## Proteins extracted from the bone of a modern lion (Panthera leo)

Bone powder from a museum lion skeleton was extracted in warm ammonium bicarbonate, digested with trypsin and analysed by LC-MS/MS. It served as a modern reference for telling lion from tiger peptides in Late Pleistocene big-cat bones from Japan. Peptides were matched only against a small database of about 70 lion and tiger proteins that had been confidently identified in an earlier, broader search.

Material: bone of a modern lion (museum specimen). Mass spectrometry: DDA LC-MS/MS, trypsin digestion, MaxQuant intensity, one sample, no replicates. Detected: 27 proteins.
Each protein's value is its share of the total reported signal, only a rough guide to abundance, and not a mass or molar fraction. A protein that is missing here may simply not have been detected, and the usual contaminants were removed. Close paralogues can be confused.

- XP_042771858.1, collagen alpha-1(I) chain [490000 ppm]
- XP_042773912.1, collagen alpha-2(I) chain [230000 ppm]
- XP_042811571.1, alpha-2-HS-glycoprotein [60000 ppm]
- HBB1, Hemoglobin subunit beta-1 [52000 ppm]
- XP_042780933.1, dermatopontin [29000 ppm]
- XP_042771733.1, chondroadherin [23000 ppm]
- XP_042804598.1 [18000 ppm]
- XP_042772725.1, pigment epithelium-derived factor [17000 ppm]
- XP_042805350.1, collagen alpha-2(V) chain isoform X1 [16000 ppm]
- XP_042803280.1, lumican [9400 ppm]
- XP_042760972.1, prothrombin [8900 ppm]
- XP_042789948.1, albumin isoform X3 [8600 ppm]
- XP_042770211.1, collagen alpha-1(V) chain isoform X2 [7300 ppm]
- XP_042802280.1, collagen alpha-1(II) chain isoform X2 [5500 ppm]
- XP_042803282.1, decorin [4800 ppm]
- XP_042791871.1, osteopontin isoform X1 [3700 ppm]
- XP_042809443.1, olfactomedin-like protein 3 isoform X1 [3200 ppm]
- XP_042811665.1, vitamin K-dependent protein S isoform X2 [3100 ppm]
- XP_042809363.1, secreted phosphoprotein 24 [1800 ppm]
- XP_042777215.1, actin, cytoplasmic 1 [1600 ppm]
- XP_042771453.1, vitronectin [1300 ppm]
- XP_042800956.1, vimentin [1300 ppm]
- XP_042774901.1, nucleobindin-1 [540 ppm]
- XP_042768195.1, osteomodulin [540 ppm]
- XP_042785000.1, tetranectin [260 ppm]
- XP_042790861.1, clusterin [210 ppm]
- XP_042810037.1, vitamin K-dependent protein C isoform X3 [100 ppm]

Type I collagen chains dominate, as expected for mineralized bone, followed by non-collagenous proteins that bind bone mineral, such as alpha-2-HS-glycoprotein (fetuin-A), osteopontin and secreted phosphoprotein 24. Hemoglobin and plasma proteins such as albumin and prothrombin come from blood trapped in the bone's vessels and marrow spaces. Because the search was limited to a pre-selected set of proteins identified in earlier searches, the list is not the full bone proteome. Values are each protein's share of total intensity, not absolute amounts, and come from a single extraction of one individual.